# Glycine max Pyruvate dehydrogenase E1 component subunit beta (GLYMA_02G294500)

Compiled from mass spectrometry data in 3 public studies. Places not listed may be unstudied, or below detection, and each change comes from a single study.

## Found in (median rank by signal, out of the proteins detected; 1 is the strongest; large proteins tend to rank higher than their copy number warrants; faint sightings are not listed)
root | rank 290 of 5500 (1 study)
radicle | rank 1900 of 3100 (1 study)
leaf | rank 4200 of 7200 (1 study)